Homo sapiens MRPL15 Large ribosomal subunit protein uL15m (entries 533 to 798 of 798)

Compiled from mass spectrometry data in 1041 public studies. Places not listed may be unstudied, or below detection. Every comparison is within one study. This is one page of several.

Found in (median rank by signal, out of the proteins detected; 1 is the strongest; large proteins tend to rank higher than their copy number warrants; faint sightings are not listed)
intermediate monocytes; #2400 of 4100 (1 study)
OCI cells; #2000 of 2900 (1 study)
skull; #2400 of 4200 (2 studies, 1600 to 3200)
KURAMOCHI cells; #2600 of 5100 (1 study)
HGEK-16 gingival keratinocytes (Homo sapiens with Aggregatibacter aphrophilus with Aggregatibacter actinomycetemcomitans); #2100 of 3300 (1 study)
HGEK-16 gingival keratinocytes (Homo sapiens with Aggregatibacter aphrophilus); #2100 of 3300 (1 study)
N/TERT keratinocytes; #2500 of 4700 (1 study)
ARPE-19 cells; #3000 of 6600 (2 studies, 2900 to 3200)
imBMEP-A cells; #2200 of 3500 (1 study)
HEK293A cells; #2500 of 4400 (1 study)
IGROV1 cells; #2700 of 5200 (1 study)
substantia nigra; #2700 of 5000 (2 studies, 2300 to 3100)
HaCaT cells (Homo sapiens with Human alphaherpesvirus 1); #2900 of 5800 (1 study)
brain organoids (Homo sapiens with Oropouche virus); #2700 of 5200 (1 study)
pancreatic tumor epithelium; #2100 of 3200 (1 study)
monocytes; #2200 of 3400 (1 study)
melanoma; #2900 of 6100 (2 studies, 2400 to 3500)
prefrontal cortex; #3500 of 8500 (1 study)
Kasumi-1 cells; #2500 of 4500 (3 studies, 1500 to 3100)
Mono-Mac-6 cells; #2900 of 6000 (1 study)
teratoma; #2200 of 3400 (1 study)
internal thoracic artery endothelial cells; #2100 of 3000 (1 study)
peripheral blood mononuclear cells; #3000 of 6100 (4 studies, 2200 to 3300)
colorectal adenoma; #2800 of 5200 (2 studies, 2400 to 3200)
mature monocyte-derived dendritic cells (Homo sapiens with human herpesvirus 2); #2400 of 3800 (1 study)
synovial fibroblasts; #3000 of 6000 (1 study)
P12-ICHIKAWA cells; #2200 of 3300 (1 study)
ABC-1 cells; #2200 of 3300 (1 study)
HCCLM3 cells; #3000 of 5800 (1 study)
NIH:OVCAR-3 cells; #2700 of 4900 (1 study)
LOUCY cells; #2300 of 3600 (1 study)
pluripotent stem cell-derived neurons; #2500 of 4100 (1 study)
HPB-ALL cells; #2200 of 3200 (1 study)
exocrine pancreas; #3000 of 5800 (2 studies)
HMEC-1 cells; #2200 of 3300 (1 study)
monocyte-derived mature dendritic cells (Homo sapiens with Human alphaherpesvirus 1); #2400 of 3900 (1 study)
bronchial epithelial cells; #2900 of 5500 (1 study)
A673 cells; #3000 of 5900 (2 studies, 2400 to 3600)
vertebra bone marrow; #2900 of 5400 (1 study)
mammary xenograft tumor (Homo sapiens with Mus musculus); #3500 of 8100 (1 study)
breast; #3200 of 6600 (2 studies, 2000 to 4400)
MOLT-4 cells; #2900 of 5600 (2 studies, 2200 to 3700)
UPMM3 cells; #2200 of 3200 (1 study)
hippocampal graft (Homo sapiens with Mus musculus); #3500 of 7600 (1 study)
HGEK-16 gingival keratinocytes (Homo sapiens with Aggregatibacter actinomycetemcomitans); #2300 of 3300 (1 study)
cerebral cortex; #3000 of 5500 (4 studies, 2300 to 3600)
bronchial epithelial cells (Homo sapiens with Severe acute respiratory syndrome-related coronavirus); #3000 of 5400 (1 study)
A1847 cells; #2700 of 4400 (1 study)
brain; #3100 of 5700 (2 studies, 2600 to 3500)
Purkinje cells; #2400 of 3400 (1 study)
intracellular in epithelial cells (Pseudomonas aeruginosa with Homo sapiens); #2600 of 4200 (1 study)
nasal mucosa; #2600 of 4000 (1 study)
blastocyst; #3100 of 5800 (1 study)
ovarian clear cell carcinoma cells; #3200 of 6100 (1 study)
metastatic pancreatic ductal adenocarcinoma tumor; #3500 of 7000 (1 study)
T cells; #2900 of 4900 (2 studies, 2900 to 3000)
ovarian carcinoma; #2800 of 4400 (1 study)
iPSC-derived cortical neurons; #3100 of 5500 (2 studies, 2300 to 3900)
monocyte-derived mature dendritic cells; #2600 of 3900 (1 study)
vertebra; #3200 of 5700 (1 study)
skin; #3000 of 5000 (2 studies, 2700 to 3400)
bronchial epithelial cells (Homo sapiens with Severe acute respiratory syndrome coronavirus 2); #3100 of 5400 (1 study)
143B cells; #2900 of 4500 (1 study)
white matter; #3600 of 6900 (1 study)
pelvis bone marrow; #3200 of 5500 (1 study)
monocyte-derived mature dendritic cells (Homo sapiens with Human alphaherpesvirus 2); #2700 of 3900 (1 study)
MKL-1 cells (Homo sapiens with Merkel cell polyomavirus); #2700 of 3900 (1 study)
cervical squamous cell carcinoma cells; #3500 of 6300 (1 study)
iPSC-derived astrocytes (Homo sapiens with JC polyomavirus); #3900 of 7600 (1 study)
LM3 cells; #3300 of 5300 (1 study)
hippocampus; #3100 of 4700 (2 studies, 2800 to 3500)
HPNE cells; #3200 of 4900 (1 study)
KBM-7 cells; #4000 of 7500 (1 study)
LPS141 cells; #3700 of 6600 (1 study)
placenta barrier model; #3900 of 7000 (1 study)
CaOV3 cells; #3300 of 5000 (1 study)
Flp-In 293 cells; #4100 of 7700 (1 study)
HPAF-II cells; #3300 of 4900 (1 study)
Capan-2 cells; #3300 of 4900 (1 study)
embryoid bodies; #4100 of 7200 (1 study)
organotypic epidermis; #4000 of 6700 (1 study)
anterior lens capsule; #3700 of 5500 (1 study)
iPSC-derived retinal pigment epithelium; #4400 of 7600 (1 study)
synovial membrane; #4200 of 7000 (1 study)
iPSC-derived midbrain progenitor cells; #4100 of 6700 (1 study)
thoracic aorta; #4200 of 6800 (1 study)
foreskin fibroblasts; #4500 of 7200 (1 study)
LM2 cells; #4700 of 7400 (1 study)
SEM cells; #5200 of 8100 (1 study)

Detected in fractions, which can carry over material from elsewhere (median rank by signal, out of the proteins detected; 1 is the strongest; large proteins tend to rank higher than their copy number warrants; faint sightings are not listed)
HEK293T cells, mitoribosomes; #4 of 580 (1 study)
DOK cells, migrasomes; #66 of 2300 (1 study)
SH-SY5Y cells, mitochondria; #180 of 3000 (1 study)
K562 cells, mitochondria; #190 of 3100 (1 study)
HCT116 cells, mitochondria; #170 of 1900 (2 studies, 64 to 270)
HEK293T cells, mitochondria; #240 of 2800 (3 studies, 110 to 260)
U2OS cells, mitochondria-enriched membranes; #290 of 3900 (1 study)
mammary epithelial cells, ribosomes; #160 of 880 (1 study)
HEK293 cells, polysome fractions 11-20; #270 of 2300 (1 study)
fibroblasts, mitochondria; #290 of 2300 (1 study)
U2OS cells, mitochondrial membranes; #360 of 3600 (1 study)
HEK293 cells, polysome fractions 9-10; #330 of 2900 (1 study)
U2OS cells, mitochondria; #300 of 2100 (1 study)
induced pluripotent stem cells, mitochondria-enriched membranes; #390 of 3300 (1 study)
K562 cells, mitochondria soluble fraction; #380 of 2200 (1 study)
umbilical vein endothelial cells, mitochondria; #440 of 2900 (1 study)
HEK293 cells, mitochondria; #460 of 2900 (7 studies, 94 to 1100)
HAP1 cells, mitochondria; #470 of 2700 (1 study)
NCI-H358 tumoroids, extracellular matrix extract; #470 of 2500 (1 study)
fibroblasts, mitochondria-enriched membranes; #550 of 3100 (1 study)
pancreatic cancer cell lines, nucleus; #540 of 2800 (1 study)
HCT116 cells, nucleus; #710 of 4700 (1 study)
HEK293F cells, microsomes; #740 of 3500 (1 study)
HEK293 cells, nucleoplasm; #760 of 3400 (1 study)
L363 cells, cell surface; #740 of 3000 (1 study)
RS4;11 cells, cell surface; #700 of 2600 (1 study)
glioblastoma cells, mitochondria-associated membranes; #1300 of 7500 (1 study)
fibroblasts, organelles; #1200 of 6700 (1 study)
MDA-MB-231 cells, membranes; #1000 of 4300 (1 study)
angular gyrus, sarkosyl-insoluble fraction; #1400 of 7500 (1 study)
fibroblasts, organelles (Homo sapiens with Murine respirovirus); #1400 of 6700 (1 study)
engineered vascular tissue, ECM-enriched extract (guanidine); #1600 of 7800 (1 study)
HEK293 cells, soluble fraction; #1200 of 4200 (1 study)
retinal pigment epithelium, mitochondria-enriched fraction; #1200 of 4100 (1 study)
fibroblasts, nucleus; #1600 of 6600 (1 study)
BLaER1 cells, chromatin; #1300 of 4800 (1 study)
metastatic melanoma tissue, extracellular vesicles; #1500 of 6000 (1 study)
fibroblasts, nucleus (Homo sapiens with Murine respirovirus); #1700 of 6600 (1 study)
IMR-90 cells, insoluble fraction; #1800 of 7300 (1 study)
IMR-90 cells, soluble fraction; #1900 of 7100 (1 study)

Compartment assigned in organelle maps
mitochondrion; U2OS cells, Flp-In 293 cells, MRC-5 cells, HFFF2 cells, fibroblasts, liver, HEK293 cells, SGBS adipocytes, THP-1 cells, iNeurons, iPSC-CMs, A549 cells

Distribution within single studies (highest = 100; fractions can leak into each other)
RS4;11 cells cell surface 100, EBV B lymphoblastoid cells cell surface 60, BV-173 cells cell surface 56, BEL-1 cells cell surface 55, down to TOM-1 cells cell surface 25
HL-60 cells 100, PLB-985 cells 66, ME-1 cells 63, SD-1 cells 58, down to Kasumi-1 cells 23
SU.86.86 cells 100, KYSE-270 cells 81, TT cells 62, COR-L24 cells 29
fractions of trophectoderm stem cells: nanovesicles 100
CAL-33 cells 100, HEK293T cells 81, SK-N-AS cells 69, Jurkat cells 35
RPE1 cells 100, U2OS cells 69, HCT116 cells 49, HEK293T cells 46
HepG2 cells 100, HuH-1 cells 86, HLE cells 83, HuH-6 cells 71, down to SNU-387 cells 41
Panc 10.05 cells 100, HPAC cells 87, MIA PaCa-2 cells 72, AsPC-1 cells 68, down to SW1990 cells 56
HepG2 cells 100, HuH-1 cells 86, HLE cells 83, Huh-6 cells 71, down to SNU-387 cells 41
MCF10A cells 100, BT-549 cells 27, MDA-MB-231 cells 25
fractions of MDA-MB-231 cells: motile vesicles 100, blebbisomes 84, large extracellular vesicles 24, small extracellular vesicles 2

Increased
22Rv1 prostate cancer cells vs benign RWPE-1 cells, both in MEM [human 22Rv1 prostate cancer cells vs human RWPE-1 benign prostate epithelial cells]: 1.7× (n=3)
dBET6-resistant vs parental [human A1847 ovarian cancer cells]: 2.1× (n=4)
thalidomide-degrader-resistant vs parental [human A1847 ovarian cancer cells]: 1.9× (n=4)
EBV infection (4 days) vs uninfected [primary B cells isolated from human peripheral blood and cultured]: 1.6× (n=3)
EBV infection (7 days) vs uninfected [primary B cells isolated from human peripheral blood and cultured]: 1.5× (n=3)
EBV infection (14 days) vs uninfected [primary B cells isolated from human peripheral blood and cultured]: 1.5× (n=3)
EBV infection (28 days) vs uninfected [primary B cells isolated from human peripheral blood and cultured]: 1.6× (n=3)
triple-negative breast tumor vs matched adjacent non-tumor tissue [surgically resected breast tissue from patients with triple-negative breast cancer]: 1.8× (n=9)
rosiglitazone vs solvent control [adipocytes differentiated in culture from stromal vascular fraction cells of human subcutaneous adipose tissue]: 2.2× (n=7)
active eosinophilic esophagitis vs controls without active disease [esophageal biopsies from people]: 1.6× (n=15)
NUP58 hypomorphic mutant clones vs empty vector control, both early passage [human HAP1 cells]: 1.4× (n=3)
TGFB1 (10 ng/mL, 48 h) vs untreated [human HCCLM3 hepatocellular carcinoma cells]: 1.7× (n=3)
BRG1 knockout after 8 months vs early time point [human HCT116 colorectal cancer cells]: 1.5× (n=2)
MERS-CoV infection (24 h) vs mock [human Huh7 hepatoma cells]: 1.3× (n=3)
iPSC 201B7 vs parental dermal fibroblasts [human induced pluripotent stem cells 201B7 vs human dermal fibroblasts HDF1388 in culture]: 1.6× (n=3)
day 13 of differentiation vs day 0 iPSCs [human Ff-I01 iPSCs differentiated into hepatocyte-like cells in 2D culture]: 1.4× (n=3)
day 17 of differentiation vs day 0 iPSCs [human Ff-I01 iPSCs differentiated into hepatocyte-like cells in 2D culture]: 2× (n=2)
PMA vs untreated, in SNORD127-inactivated cells [human K562 cells with SNORD127 gene inactivated]: 1.8× (n=3)
PMA vs untreated, in SNORD98-inactivated cells [human K562 cells with SNORD98 gene inactivated]: 1.6× (n=4)
hepatocellular carcinoma tumor vs adjacent non-tumor tissue [liver tissue from patients with hepatocellular carcinoma]: 3.2× (n=124)
hepatocellular carcinoma tumor vs adjacent non-tumorous liver [immune cell-depleted cell pellets (tumor, hepatocyte and stromal cells) from liver tissue of patients with hepatocellular carcinoma]: 2.7× (n=29)
LNCaP prostate cancer cells vs benign RWPE-1 cells, both in MEM [human LNCaP prostate cancer cells vs human RWPE-1 benign prostate epithelial cells]: 1.5× (n=3)
E14 (1 µM, 18 h) vs DMSO [human MM.1S multiple myeloma cells]: 1.8× (n=4)
Zika virus Pf13 (48 h) vs mock-infected [human primary myoblasts from quadriceps muscle]: quantified only in Pf13 48 h (n=3)
FT671 vs DMSO, undifferentiated [human SH-SY5Y neuroblastoma cells]: 2× (n=3)
long-term endurance training vs untrained, in women [vastus lateralis skeletal muscle of adult women]: 1.3× (n=8)
FB23-2 (8 µM, 24 h) vs DMSO [patient-derived SU-DIPGXIII diffuse midline glioma cells]: 1.7× (n=3)

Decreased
LPS (24 h) vs untreated [differentiated polarized monolayers of human ARPE-19 cells]: 1.8× (n=3)
BT-549 triple-negative breast cancer cells vs non-tumorigenic MCF-10A cells [human BT-549 breast cancer cells vs human MCF-10A breast epithelial cells]: 3.4× (n=9)
RS-35d (20 µM, 24 h) vs DMSO vehicle [human BxPC-3 pancreatic ductal adenocarcinoma cells]: 2.3× (n=3)
IMT1 (24 h) vs untreated [cultured human cancer cells]: 2.2× (n=5)
IMT1 (48 h) vs untreated [cultured human cancer cells]: 2.5× (n=5)
IMT1 (96 h) vs untreated [cultured human cancer cells]: 3.4× (n=5)
hESC-macrophage engraftment vs no macrophages, day 3 [engineered cardiac microtissues from human embryonic stem cell-derived cardiomyocytes and fibroblasts]: 1.7× (n=7)
day 25 vs day 0 of differentiation [human cerebral organoids derived from stem cells]: 1.6× (n=4)
day 43 vs day 0 of differentiation [human cerebral organoids derived from stem cells]: 1.6× (n=4)
day 70 vs day 0 of differentiation [human cerebral organoids derived from stem cells]: 1.9× (n=4)
day 120 vs day 0 of differentiation [human cerebral organoids derived from stem cells]: 2.1× (n=4)
20 µM berberine vs DMSO control [human DLD-1 colon cancer cells]: 2.6× (n=3, technical repeats)
40 µM berberine vs DMSO control [human DLD-1 colon cancer cells]: 3.3× (n=3, technical repeats)
GC7 vs untreated [human DU145 prostate cancer cells]: 3.6× (n=3)
USP18 knockout vs wild type, both treated with IFN [human HAP1 cells]: 2.2× (n=3)
CSC-enriched spheroids in serum-free 3D culture vs adherent parental cells in serum-containing medium [human HCT116 colorectal cancer cells]: 3.4× (n=3)
Orf9b expression vs mock, in TOM70 knockdown cells [human HEK293 cells grown on glucose medium]: quantified only in TOM70 KD mock (n=4)
HA-tagged Orf9b expression vs mock, in TOM70 knockdown cells [human HEK293 cells grown on galactose medium]: 1.5× (n=4)
GTPBP8 knockout vs wild type [mitochondria isolated from human HEK293 cells]: 1.8× (n=3)
MFN2 knockout vs wild type [human HEK293 cells]: 1.7× (n=5)
COX6B1 knockout vs wild type [human HEK293 cells]: 2× (n=3)
ATP5F1B knockout vs wild type [human HEK293 cells]: 2× (n=3)
doxycycline-induced SPG7 E409Q vs uninduced (DMSO) [human HEK cells with inducible His-tagged SPG7]: 2.4× (n=5)
chronic heat stress 39 °C for 1 day vs 37 °C, wild type [human HEK293T cells]: 1.5× (n=3)
chronic heat stress 39 °C for 4 days vs 37 °C, Hsp90α knockout [human HEK293T cells]: 1.9× (n=3)
chronic heat stress 39 °C for 4 days vs 37 °C, Hsp90β knockout [human HEK293T cells]: 1.6× (n=3)
day 12 of hepatogenic differentiation vs day 0 undifferentiated [human induced pluripotent stem cells undergoing hepatogenic differentiation]: 2.1× (n=4)
HNF4A DNA-binding domain deletion vs wild type, at day 9 [hepatic progenitor cells (day 9 of differentiation) derived from human embryonic stem cells]: 1.9× (n=4)
ionizing radiation-induced senescence vs proliferating cells [human hTERT RPE-1 retinal pigment epithelial cells]: 1.7× (n=4)
SARS-CoV infection (24 h) vs mock [human Huh7 hepatoma cells]: 1.4× (n=3)
SARS-CoV infection (48 h) vs mock [human Huh7 hepatoma cells]: 1.6× (n=3)
hydrogen peroxide (2 h, lysed 24 h later) vs untreated [proliferative early-passage human IMR90 lung fibroblasts]: 2.1× (n=3)
day 8 vs day 0 of neuronal differentiation [H9 human embryonic stem cells differentiating into induced neurons by NGN2 induction]: 1.4× (n=2)
day 10 vs day 0 of neuronal differentiation [H9 human embryonic stem cells differentiating into induced neurons by NGN2 induction]: 1.6× (n=2)
day 12 vs day 0 of neuronal differentiation [H9 human embryonic stem cells differentiating into induced neurons by NGN2 induction]: 1.4× (n=2)
MYLIP knockdown vs non-targeting control [lysosomes isolated by Lyso-IP from human K562 CRISPRi cells (total lysosomal extract)]: 1.4× (n=3)
differentiation day 4 (96 h) vs proliferating myoblasts (day -1) [immortalized human KM155C25 skeletal muscle satellite cells]: 1.5× (n=3)
GC7 vs untreated [human LNCaP prostate cancer cells]: 2.2× (n=3)
day 15 of differentiation vs day 0, wild type [human LUHMES cells differentiated towards neurons in culture]: 2× (n=3)
CL1-5 cell line vs CL1-0 cell line [membrane proteins from human lung adenocarcinoma cell lines]: 1.6× (n=3)
FGF2 (24 h) vs control [human MCF-7 breast cancer cells]: 1.5× (n=3)
TR-57 (150 nM, 48 h) vs DMSO vehicle [human MDA-MB-231 triple-negative breast cancer cells]: 3.8× (n=11)
MDA-MB-231 triple-negative breast cancer cells vs non-tumorigenic MCF-10A cells [human MDA-MB-231 breast cancer cells vs human MCF-10A breast epithelial cells]: 3.8× (n=9)
IGF1 supplementation vs none, day 5 of differentiation [primary human myotubes differentiated in culture from skeletal muscle myoblasts in serum-free medium]: 1.6× (n=4)
day 3 vs day 0 of neuronal induction, 2D culture [human ReNcell neural stem cells differentiated into neurons]: 1.3× (n=2)
day 8 vs day 0 of neuronal induction, 2D culture [human ReNcell neural stem cells differentiated into neurons]: 1.3× (n=2)
10 µM TBBPA vs DMSO (8 days) [in vitro differentiated human SGBS adipocytes]: 2.4× (n=4)
DON vs untreated [human U1 promonocytic cells latently infected with HIV-1]: 1.3× (n=3)
DON plus prostratin vs untreated [human U1 promonocytic cells latently infected with HIV-1]: 1.4× (n=3)
reconditioning with whole blood vs decellularized [tissue-engineered human veins]: 1.4× (n=15)

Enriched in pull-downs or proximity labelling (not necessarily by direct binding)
HA-ATL3 pull-down vs HA tag alone, mock-infected [anti-HA pull-downs from human A549 cells constitutively expressing HA-tagged proteins]: 4× (n=4)
mutant GFP-ELOF1 pull-down vs GFP alone, untreated [GFP pull-downs from chromatin-enriched fractions of human cells]: quantified only in ELOF1 mutant (n=4)
AMANZI G RNA pull-down vs sense control RNA pull-down [RNA pull-downs from nuclear extract of human cultured cells]: 2.3× (n=3)
biotin labeling vs no biotin, both after bafilomycin A1 pretreatment [streptavidin pull-downs from human cells expressing miniTurbo-OPTN-GFP]: 5.5× (n=4)
tcDNA phosphorothioate SSO pull-down vs beads alone [streptavidin bead pull-downs from lysates of differentiated human KM571 muscle cells]: quantified only in tcDNA SSO (n=3)
BirA*-ARGLU1 pull-down vs BirA* alone, both vehicle-treated [BioID streptavidin pull-downs of BirA*-ARGLU1 from human Flp-In T-REx 293 cells vs streptavidin pull-downs of BirA* control from human Flp-In T-REx 293 cells]: 68× (n=2)
anti-Protrudin immunoprecipitation vs no-antibody control [immunoprecipitates from DSP-crosslinked human HCT116 cells]: 2.4× (n=3)
hnRNP U immunoprecipitation vs control IgG [immunoprecipitates from cytoplasmic extracts of human HCT116 cells]: quantified only in hnRNP U IP (n=4)
DDX5 IP vs IgG IP, mock-infected [anti-DDX5 immunoprecipitates from human HCT116 cells]: quantified only in Mock DDX5 (n=2)
anti-p62 immunoprecipitation vs IgG control, tetrasomy 5 cells with DMSO [immunoprecipitates from human HCT116 colon carcinoma cells]: quantified only in 5/4 p62 DMSO (n=4)
anti-p62 immunoprecipitation vs IgG control, tetrasomy 5 cells with bafilomycin A1 [immunoprecipitates from human HCT116 colon carcinoma cells]: quantified only in 5/4 p62 BafA1 (n=4)
PTBP1 decoy oligonucleotide pull-down vs scrambled oligonucleotide pull-down [biotinylated RNA oligonucleotide pull-downs from nuclear extract of human HEK293 cells]: 2.6× (n=3)
UV crosslinked vs non-crosslinked [poly(A) RNA-bound proteins from mitochondria isolated from 4-thiouridine-labelled human HEK293e cells]: quantified only in crosslinked (n=3)
MTS-APEX2 labelling pull-down vs negative control [streptavidin pull-downs of biotin-labelled proteins from human HEK293 cells expressing mitochondrial matrix-targeted APEX2]: 80× (n=3)
Flag-GNL3 pull-down vs Flag vector control pull-down [anti-Flag pull-downs from human HEK293 cells stably expressing Flag vector or Flag-GNL3]: quantified only in Flag-GNL3 (n=3)
anti-SSBP1 antibody vs control IgG [antibody-guided proximity-labeling pull-downs from human HEK293T cells]: 12× (n=3)
anti-TOMM20 antibody vs control IgG [antibody-guided proximity-labeling pull-downs from human HEK293T cells]: 5.3× (n=3)
NDUFAB1-FLAG pull-down vs wild-type control pull-down [anti-FLAG pull-downs from human HEK293T cells]: 3.2× (n=3)
GTPBP5::FLAG pull-down vs control HEK293T FLAG pull-down [anti-FLAG pull-downs from mitochondria of human HEK293T Flp-In T-REx cells]: 15× (n=2)
H1.2 pull-down vs empty beads [Strep-Tactin pull-downs from human HEK293T cell lysate]: 73× (n=3)
H1.2 pull-down vs beads only [Strep-tag pull-downs from human HEK293T cell lysate with recombinant H1.2 bait vs Strep-tag pull-downs from human HEK293T cell lysate with no bait protein]: 330× (n=3)
full-length HA-NS1 (PR8, S103/I106, G184) pull-down vs untransfected control [anti-HA pull-downs from human HEK293T cells]: 6.4× (n=4)
Flag-YTHDC1 pull-down vs empty vector pull-down [anti-FLAG pull-downs from human HEK293T cells]: 5× (n=3)
HA-tagged IGF2BP2 pull-down vs empty-vector control pull-down, mock-infected [anti-HA pull-downs from human Huh7.5 hepatoma cells]: quantified only in IGF2BP2 mock (n=5)
HA-tagged IGF2BP2 pull-down vs empty-vector control pull-down, Zika virus-infected [anti-HA pull-downs from human Huh7.5 hepatoma cells]: quantified only in IGF2BP2 ZIKV (n=5)
HOTAIR probe pull-down vs LacZ probe pull-down [ChIRP pull-downs with HOTAIR probes from UV-crosslinked human MCF7 cells vs ChIRP pull-downs with LacZ control probes from UV-crosslinked human MCF7 cells]: quantified only in HOTAIR (n=3)
ERα pull-down vs IgG, both DMSO-treated [RIME pull-downs from human MCF-7 cells]: quantified only in ER DMSO (n=4)
ERα pull-down vs IgG, both dTRIM24-treated [RIME pull-downs from human MCF-7 cells]: quantified only in ER dTRIM24 (n=4)
anti-ER pull-down vs rabbit IgG, both Nutlin-treated [RIME pull-downs from human MCF7 cells]: 3.9× (n=4)
SRSF7-GFP pull-down vs GFP alone, both with DMSO-free untreated cells [anti-GFP pull-downs from human MDA-MB-231 cells expressing SRSF7-GFP vs anti-GFP pull-downs from human MDA-MB-231 cells expressing GFP]: 5.3× (n=4)
SAMMSON probe pull-down vs LacZ control probe pull-down [ChIRP pull-downs from human OMM1 uveal melanoma cells]: quantified only in SAMMSON probe (n=3)
V5-CT45 pull-down vs V5 alone [anti-V5 pull-downs from human OVCAR5 ovarian cancer cells]: 2.5× (n=3)
G3BP1-APEX vs NES-APEX pull-down, both with QUMA-1 and arsenate stress [streptavidin pull-downs of APEX-biotinylated proteins from tetracycline-induced human U2OS cells under sodium arsenate stress]: 2.5× (n=4)

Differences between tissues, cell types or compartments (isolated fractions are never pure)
membrane/organelle fraction vs cytosol, resting cells [Homo sapiens CD4+ T cells]: 4.2× higher (n=3)
DCX-YFP positive vs negative cells, time point 3 [FACS-sorted cells from human cerebral organoids carrying a DCX-YFP reporter]: 7.1× higher (n=3)
fibroblasts vs embryonic stem cells [Homo sapiens]: 1.5× lower (n=3)
foreskin fibroblasts vs H9 embryonic stem cells [Homo sapiens]: 1.3× lower (n=3)
foreskin fibroblasts vs HS980 embryonic stem cells [Homo sapiens]: 1.3× lower (n=3)
nuclear vs cytoplasmic fraction, mock-infected [Homo sapiens foreskin fibroblasts]: 1.9× lower (n=3)
HCT116 vs HCT15 cells, both with BSA vehicle [Homo sapiens]: 1.6× higher (n=6)
nuclear fraction vs cytoplasmic fraction [Homo sapiens HEK293F cells]: 2× higher (n=4)
microsomes vs cell lysate [human HEK293T cells expressing cleavable epitope-tagged REEP5]: 1.4× lower (n=3)
HepG2 cells vs PH5CH hepatocytes [Homo sapiens]: 1.6× higher (n=3)
KURAMOCHI vs CAOV3 cells [Homo sapiens]: 1.5× higher (n=6)
MoVes vs small EVs [extracellular vesicles from human MDA-MB-231 breast cancer cells]: 56× higher (n=3)
hSYN1::dTomato+ neurons vs SOX2::EGFP+ progenitors at day 90 [Homo sapiens]: 1.4× higher (n=3)
PC3 vs 22RV1 cells, both vehicle controls in full medium [Homo sapiens]: 2.5× lower (n=2)
extruded nanovesicles vs whole cell lysate [Homo sapiens trophectoderm stem cells]: quantified only in Extruded NVs (n=5)